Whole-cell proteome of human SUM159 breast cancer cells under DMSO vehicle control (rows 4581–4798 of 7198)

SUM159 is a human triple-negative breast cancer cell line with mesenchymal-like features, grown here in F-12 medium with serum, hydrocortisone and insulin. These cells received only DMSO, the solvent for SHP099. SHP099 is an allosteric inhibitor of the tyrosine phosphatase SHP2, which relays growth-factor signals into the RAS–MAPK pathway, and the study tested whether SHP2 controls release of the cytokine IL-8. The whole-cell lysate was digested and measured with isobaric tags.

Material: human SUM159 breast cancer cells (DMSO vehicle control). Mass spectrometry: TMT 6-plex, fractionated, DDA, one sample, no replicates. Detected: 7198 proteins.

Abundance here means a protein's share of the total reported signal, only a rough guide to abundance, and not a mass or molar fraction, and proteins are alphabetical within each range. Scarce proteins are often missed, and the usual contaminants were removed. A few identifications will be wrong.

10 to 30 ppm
ABT1, Activator of basal transcription 1 [Q9ULW3]
ACTBL2, Beta-actin-like protein 2 [Q562R1]
ACTR1B, Beta-centractin [P42025]
ALKBH5, RNA demethylase ALKBH5 [Q6P6C2]
ALMS1, Centrosome-associated protein ALMS1 [Q8TCU4]
AMMECR1, Nuclear protein AMMECR1 [Q9Y4X0]
ANKRD52, Serine/threonine-protein phosphatase 6 regulatory ankyrin repeat subunit C [Q8NB46]
ANXA13, Annexin A13 [P27216]
ARAP3, Arf-GAP with Rho-GAP domain, ANK repeat and PH domain-containing protein 3 [Q8WWN8]
ARHGEF11, Rho guanine nucleotide exchange factor 11 [O15085]
ARHGEF5, Rho guanine nucleotide exchange factor 5 [Q12774]
ARID4B, AT-rich interactive domain-containing protein 4B [Q4LE39]
ARK2N, Protein ARK2N [Q96B23]
ARL8B, ADP-ribosylation factor-like protein 8B [Q9NVJ2]
ARSB, Arylsulfatase B [P15848]
ATF1, Cyclic AMP-dependent transcription factor ATF-1 [P18846]
ATF6, Cyclic AMP-dependent transcription factor ATF-6 alpha [P18850]
ATG9A, Autophagy-related protein 9A [Q7Z3C6]
ATXN7, Ataxin-7 [O15265]
BECN1, Beclin-1 [Q14457]
BLOC1S6, Biogenesis of lysosome-related organelles complex 1 subunit 6 [H3BST1]
BRF1, Transcription factor IIIB 90 kDa subunit [Q92994]
BTBD1, BTB/POZ domain-containing protein 1 [Q9H0C5]
C15orf40, UPF0235 protein C15orf40 [Q8WUR7]
C1orf122, Uncharacterized protein C1orf122 [Q6ZSJ8]
C6orf203, Mitochondrial transcription rescue factor 1 [A0A0D9SEI0]
CAAP1, Caspase activity and apoptosis inhibitor 1 [Q9H8G2]
CASP8AP2, CASP8-associated protein 2 [Q9UKL3]
CBR3, Carbonyl reductase [NADPH] 3 [O75828]
CCP110, Centriolar coiled-coil protein of 110 kDa [O43303]
CDC45, Cell division control protein 45 homolog [O75419]
CDK17, Cyclin-dependent kinase 17 [Q00537]
CDK5RAP1, Mitochondrial tRNA methylthiotransferase CDK5RAP1 [Q96SZ6]
CEP41, Centrosomal protein of 41 kDa [Q9BYV8]
CETN3, Centrin-3 [O15182]
CFAP36, Cilia- and flagella-associated protein 36 [Q96G28]
CHD9, Chromodomain-helicase-DNA-binding protein 9 [Q3L8U1]
CHML, Rab proteins geranylgeranyltransferase component A 2 [P26374]
CHTF18, Chromosome transmission fidelity protein 18 homolog [E7EXA6]
CLU, Clusterin [P10909]
CNTNAP1, Contactin-associated protein 1 [P78357]
COA1, Cytochrome c oxidase assembly factor 1 homolog [Q9GZY4]
COL5A1, Collagen alpha-1(V) chain [P20908]
CPNE8, Copine-8 [Q86YQ8]
CRACR2A, EF-hand calcium-binding domain-containing protein 4B [Q9BSW2]
CREB5, Cyclic AMP-responsive element-binding protein 5 [Q02930]
DCTN4, Dynactin subunit 4 [Q9UJW0]
DCTN5, Dynactin subunit 5 [Q9BTE1]
DHRS7B, Dehydrogenase/reductase SDR family member 7B [Q6IAN0]
DMAP1, DNA methyltransferase 1-associated protein 1 [Q9NPF5]
DNPH1, 2'-deoxynucleoside 5'-phosphate N-hydrolase 1 [H0Y8X4]
DONSON, Protein downstream neighbor of Son [Q9NYP3]
DPM3, Dolichol-phosphate mannosyltransferase subunit 3 [Q9P2X0]
DROSHA, Ribonuclease 3 [Q9NRR4]
EIF2AK1, Eukaryotic translation initiation factor 2-alpha kinase 1 [Q9BQI3]
ELP4, Elongation protein 4 homolog (S. cerevisiae), isoform CRA_b [G5E9D4]
ELP5, Elongator complex protein 5 [Q8TE02]
EMC2, ER membrane protein complex subunit 2 [Q15006]
EMC4, ER membrane protein complex subunit 4 [Q5J8M3]
EMC6, ER membrane protein complex subunit 6 [Q9BV81]
ENY2, Transcription and mRNA export factor ENY2 [Q9NPA8]
EPN2, Epsin-2 [O95208]
ERI1, 3'-5' exoribonuclease 1 [Q8IV48]
ETFDH, Electron transfer flavoprotein-ubiquinone oxidoreductase, mitochondrial [Q16134]
EZH2, Histone-lysine N-methyltransferase EZH2 [Q15910]
FBXO5, F-box only protein 5 [Q9UKT4]
FCF1, rRNA-processing protein FCF1 homolog [Q9Y324]
FER, Tyrosine-protein kinase Fer [P16591]
FHIP2A, FHF complex subunit HOOK interacting protein 2A [Q5W0V3]
FIS1, Mitochondrial fission 1 protein [Q9Y3D6]
FLYWCH2, FLYWCH family member 2 [Q96CP2]
FOXM1, Forkhead box protein M1 [Q08050]
FRMD6, FERM domain-containing protein 6 [Q96NE9]
GDAP2, Ganglioside-induced differentiation-associated protein 2 [Q9NXN4]
GGCX, Vitamin K-dependent gamma-carboxylase [P38435]
GID8, Glucose-induced degradation protein 8 homolog [Q9NWU2]
GIGYF1, GRB10-interacting GYF protein 1 [O75420]
GLCE, D-glucuronyl C5-epimerase [O94923]
GLRX, Glutaredoxin-1 [P35754]
GLT8D1, Glycosyltransferase 8 domain-containing protein 1 [Q68CQ7]
GNB1, Guanine nucleotide-binding protein G(I)/G(S)/G(T) subunit beta-1 [P62873]
GOSR2, Golgi SNAP receptor complex member 2 [E7EQ34]
GPATCH2, G patch domain-containing protein 2 [Q9NW75]
GPR107, Protein GPR107 [Q5VW38]
GRK2, Beta-adrenergic receptor kinase 1 [P25098]
GRPEL2, GrpE protein homolog 2, mitochondrial [Q8TAA5]
HDHD3, Haloacid dehalogenase-like hydrolase domain-containing protein 3 [Q9BSH5]
IMPACT, Protein IMPACT [Q9P2X3]
IQSEC2, IQ motif and SEC7 domain-containing protein 2 [Q5JU85]
IRAK1, Interleukin-1 receptor-associated kinase 1 [P51617]
ISOC2, Isochorismatase domain-containing protein 2 [Q96AB3]
JPH1, Junctophilin-1 [Q9HDC5]
KATNB1, Katanin p80 WD40 repeat-containing subunit B1 [Q9BVA0]
KIAA1191, Putative monooxygenase p33MONOX [Q96A73]
L7N2F9, V-SNARE coiled-coil homology domain-containing protein
LAMTOR5, Ragulator complex protein LAMTOR5 [O43504]
LIN37, Protein lin-37 homolog [Q96GY3]
LLGL1, Lethal(2) giant larvae protein homolog 1 [Q15334]
LMBRD2, G-protein coupled receptor-associated protein LMBRD2 [Q68DH5]
LMF2, Lipase maturation factor 2 [Q9BU23]
LMOD1, Leiomodin-1 [P29536]
LONP2, Lon protease homolog 2, peroxisomal [Q86WA8]
LRCH1, Leucine-rich repeat and calponin homology domain-containing protein 1 [Q9Y2L9]
LRRC1, Leucine-rich repeat-containing protein 1 [Q9BTT6]
MAGED1, Melanoma-associated antigen D1 [Q9Y5V3]
MAP3K2, Mitogen-activated protein kinase kinase kinase 2 [Q9Y2U5]
MAPT, Microtubule-associated protein [A0A0G2JPD5]
MCRS1, Microspherule protein 1 [Q96EZ8]
MED24, Mediator of RNA polymerase II transcription subunit 24 [A0A0B4J1W0]
MED30, Mediator of RNA polymerase II transcription subunit 30 [Q96HR3]
MED4, Mediator of RNA polymerase II transcription subunit 4 [Q9NPJ6]
MED8, Mediator of RNA polymerase II transcription subunit 8 [Q96G25]
METTL1, tRNA (guanine-N(7)-)-methyltransferase [Q9UBP6]
MFF, Mitochondrial fission factor [Q9GZY8]
MICAL1, [F-actin]-monooxygenase MICAL1 [Q8TDZ2]
MPG, DNA-3-methyladenine glycosylase [P29372]
MRPL42, 39S ribosomal protein L42, mitochondrial [S4R2Z7]
MRPL51, Large ribosomal subunit protein mL51 [Q4U2R6]
MRPL52, Large ribosomal subunit protein mL52 [Q86TS9]
MRPL55, Large ribosomal subunit protein mL55 [Q7Z7F7]
MSI2, RNA-binding protein Musashi homolog 2 [Q96DH6]
MT-ATP6, ATP synthase F(0) complex subunit a [P00846]
MTIF3, Translation initiation factor IF-3, mitochondrial [Q9H2K0]
NAV3, Neuron navigator 3 [Q8IVL0]
NDUFB7, NADH dehydrogenase [ubiquinone] 1 beta subcomplex subunit 7 [P17568]
NFKBIE, NF-kappa-B inhibitor epsilon [O00221]
NIP7, 60S ribosome subunit biogenesis protein NIP7 homolog [Q9Y221]
NUDT2, Bis(5'-nucleosyl)-tetraphosphatase [asymmetrical] [P50583]
OAS3, 2'-5'-oligoadenylate synthase 3 [Q9Y6K5]
ODR4, Protein odr-4 homolog [Q5SWX8]
PCK1, Phosphoenolpyruvate carboxykinase, cytosolic [GTP] [P35558]
PDSS2, All trans-polyprenyl-diphosphate synthase PDSS2 [Q86YH6]
PEF1, Peflin [Q9UBV8]
PER1, Period circadian protein homolog 1 [O15534]
PEX11B, Peroxisomal membrane protein 11B [O96011]
PIBF1, Progesterone-induced-blocking factor 1 [Q8WXW3]
PIKFYVE, 1-phosphatidylinositol 3-phosphate 5-kinase [Q9Y2I7]
PLEKHA5, Pleckstrin homology domain-containing family A member 5 [Q9HAU0]
PPP3CB, Serine/threonine-protein phosphatase 2B catalytic subunit beta isoform [P16298]
PPP6R2, Serine/threonine-protein phosphatase 6 regulatory subunit 2 [O75170]
PRDM2, PR domain zinc finger protein 2 [Q13029]
PRR14L, Protein PRR14L [Q5THK1]
PRXL2C, Peroxiredoxin-like 2C [Q7RTV5]
PSMG3, Proteasome assembly chaperone 3 [Q9BT73]
PSRC1, Proline/serine-rich coiled-coil protein 1 [Q6PGN9]
PTP4A1, Protein tyrosine phosphatase type IVA 1 [Q93096]
PTPRK, Receptor-type tyrosine-protein phosphatase kappa [E9PGC5]
PTPRS, Receptor-type tyrosine-protein phosphatase S [Q13332]
PUS3, tRNA pseudouridine(38/39) synthase [Q9BZE2]
RAB21, Ras-related protein Rab-21 [Q9UL25]
RAB22A, Ras-related protein Rab-22A [Q9UL26]
RAB5IF, GEL complex subunit OPTI [Q9BUV8]
RAD51AP1, RAD51-associated protein 1 [Q96B01]
RAMAC, RNA guanine-N7 methyltransferase activating subunit [Q9BTL3]
RECQL5, ATP-dependent DNA helicase Q5 [O94762]
REEP4, Receptor expression-enhancing protein 4 [Q9H6H4]
RHBDF2, Inactive rhomboid protein 2 [Q6PJF5]
RMI1, RecQ-mediated genome instability protein 1 [Q9H9A7]
RNF169, E3 ubiquitin-protein ligase RNF169 [Q8NCN4]
RNF220, E3 ubiquitin-protein ligase RNF220 [Q5VTB9]
RPS6KB1, Ribosomal protein S6 kinase beta-1 [P23443]
RPUSD4, Pseudouridylate synthase RPUSD4, mitochondrial [Q96CM3]
SAMD9, Sterile alpha motif domain-containing protein 9 [Q5K651]
SELENOF, Selenoprotein F [O60613]
SLC19A1, Reduced folate transporter [P41440]
SLC37A4, Glucose-6-phosphate exchanger SLC37A4 [O43826]
SMARCAL1, SWI/SNF-related matrix-associated actin-dependent regulator of chromatin subfamily A-like protein 1 [Q9NZC9]
SNX18, Sorting nexin-18 [Q96RF0]
SPG11, Spatacsin [Q96JI7]
SPRYD7, SPRY domain-containing protein 7 [Q5W111]
STK32C, Serine/threonine-protein kinase 32C [Q86UX6]
STRIP1, Striatin-interacting protein 1 [Q5VSL9]
STX3, Syntaxin-3 [Q13277]
SURF1, Surfeit locus protein 1 [Q15526]
SZT2, KICSTOR complex protein SZT2 [Q5T011]
TANGO6, Transport and Golgi organization protein 6 homolog [Q9C0B7]
TANK, TRAF family member-associated NF-kappa-B activator [Q92844]
TBC1D4, TBC1 domain family member 4 [O60343]
TEFM, Transcription elongation factor, mitochondrial [Q96QE5]
TGFB1, Transforming growth factor beta-1 proprotein [P01137]
TIMP1, Metalloproteinase inhibitor 1 [P01033]
TM9SF2, Transmembrane 9 superfamily member 2 [Q99805]
TMEM38B, Trimeric intracellular cation channel type B [Q9NVV0]
TOP3B, DNA topoisomerase 3-beta-1 [O95985]
TP53, Cellular tumor antigen p53 [A0A0U1RQC9]
TPD52L1, Tumor protein D53 [J3KNE7]
TRA2A, Transformer-2 protein homolog alpha [Q13595]
TRAF7, E3 ubiquitin-protein ligase TRAF7 [Q6Q0C0]
TRAPPC4, Trafficking protein particle complex subunit 4 [Q9Y296]
TRIAP1, TP53-regulated inhibitor of apoptosis 1 [O43715]
TRMT2A, tRNA (uracil-5-)-methyltransferase homolog A [F2Z2W7]
TSC22D1, TSC22 domain family protein 1 [Q15714]
TSR2, Pre-rRNA-processing protein TSR2 homolog [Q969E8]
TSSC1, Tumor-suppressing subtransferable candidate 1 [A8MUM1]
TTC38, Tetratricopeptide repeat protein 38 [Q5R3I4]
TTF1, Transcription termination factor 1 [Q15361]
TTI1, TELO2-interacting protein 1 homolog [O43156]
UAP1L1, UDP-N-acetylhexosamine pyrophosphorylase-like protein 1 [Q3KQV9]
UBAC1, Ubiquitin-associated domain-containing protein 1 [Q9BSL1]
UBE2L6, Ubiquitin/ISG15-conjugating enzyme E2 L6 [O14933]
UBL7, Ubiquitin-like protein 7 [Q96S82]
UBN1, Ubinuclein-1 [Q9NPG3]
UPP1, Uridine phosphorylase 1 [Q16831]
USP53, Ubiquitin carboxyl-terminal hydrolase 53 [Q70EK8]
UVSSA, UV-stimulated scaffold protein A [Q2YD98]
VPS13B, Intermembrane lipid transfer protein VPS13B [Q7Z7G8]
WDR6, WD repeat-containing protein 6 [A0A087X295]
WWC3, Protein WWC3 [Q9ULE0]
XXYLT1, Xyloside xylosyltransferase 1 [Q8NBI6]
YEATS4, YEATS domain-containing protein 4 [O95619]
YIPF5, Protein YIPF5 [Q969M3]
YOD1, Ubiquitin thioesterase OTU1 [Q5VVQ6]
ZBTB16, Zinc finger and BTB domain-containing protein 16 [Q05516]
ZFAND6, AN1-type zinc finger protein 6 [Q6FIF0]
ZNF462, Zinc finger protein 462 [Q96JM2]
ZNF593, Zinc finger protein 593 [O00488]
ZNHIT2, Zinc finger HIT domain-containing protein 2 [Q9UHR6]
ZWINT, Outer kinetochore KNL1 complex subunit ZWINT [O95229]